# Arabidopsis thaliana SWO1, Protein SWOLLEN 1

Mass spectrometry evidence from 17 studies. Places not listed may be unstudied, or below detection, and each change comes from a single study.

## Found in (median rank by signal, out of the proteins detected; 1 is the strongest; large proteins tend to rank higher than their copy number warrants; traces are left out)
- seed: no. 1900 of 7800 (1 study)
- leaf: no. 1600 of 3600 (2 studies, 870 to 2400)
- seedling: no. 2600 of 6000 (6 studies, 250 to 3700)
- dry seed: no. 1900 of 2800 (1 study)
- cell suspension culture: no. 2900 of 4800 (1 study)
- whole plant: no. 3700 of 6300 (3 studies, 2200 to 3800)
- root: no. 3800 of 6400 (2 studies, 3200 to 4400)

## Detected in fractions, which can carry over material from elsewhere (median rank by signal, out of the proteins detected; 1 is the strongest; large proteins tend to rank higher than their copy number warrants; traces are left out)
- seed, polysomes: no. 1300 of 5300 (1 study)
- seed, monosomes: no. 1800 of 6300 (1 study)

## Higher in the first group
- nitrogen starvation vs control with nitrogen — Arabidopsis thaliana Col-0 plants — 2.8x (n=4)
- nitrogen starvation vs control with nitrogen, in atg7 knockout — Arabidopsis thaliana plants — 1.8x (n=4)

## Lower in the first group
- carbon starvation vs control with carbon, in atg5 knockout — Arabidopsis thaliana plants — 4.7x (n=4)
- nitrogen starvation vs control with nitrogen, in atg5 knockout — Arabidopsis thaliana plants — 4.2x (n=4)
- carbon starvation vs control with carbon, in atg8 nine-gene mutant — Arabidopsis thaliana plants — 4.1x (n=4)